## Methyl gallate

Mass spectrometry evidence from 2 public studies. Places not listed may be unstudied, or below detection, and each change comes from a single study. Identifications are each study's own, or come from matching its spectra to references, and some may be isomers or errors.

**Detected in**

* mixed tissues (Ardisia japonica) — 1 study
* plant tissue (Bergenia purpurascens) — 1 study
* several tissues (Callistemon rigidus) — 1 study
* plant tissue (Camellia sinensis) — 1 study
* plant tissue (Cercis glabra) — 1 study
* intestinal lumen (Homo sapiens) — 1 study
* stool (Homo sapiens) — 1 study
* plant tissue (Persicaria chinensis) — 1 study
* several tissues (Punica granatum) — 1 study
* plant tissue (Quercus aliena) — 1 study
* plant tissue (Rosa multiflora) — 1 study
* plant tissue (Stachyurus yunnanensis) — 1 study
* mixed tissues (Syzygium hancei) — 1 study
* mixed tissues (Taxus wallichiana) — 1 study
* mixed tissues (Toxicodendron succedaneum) — 1 study
* plant tissue (Triadica sebifera) — 1 study
* plant tissue (Vernicia fordii) — 1 study